**Macaca fascicularis ARF1 (ADP-ribosylation factor 1)**

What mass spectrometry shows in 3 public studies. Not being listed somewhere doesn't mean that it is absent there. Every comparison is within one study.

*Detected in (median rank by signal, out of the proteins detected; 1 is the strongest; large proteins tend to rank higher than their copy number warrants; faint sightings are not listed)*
cerebral cortex | rank 120 of 5300 (1 study)
spinal cord | rank 310 of 5200 (1 study)
liver | rank 560 of 4300 (1 study)

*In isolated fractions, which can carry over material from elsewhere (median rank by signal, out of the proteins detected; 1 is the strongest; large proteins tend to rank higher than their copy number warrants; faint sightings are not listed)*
cerebral cortex, synaptosomes | rank 160 of 7900 (1 study)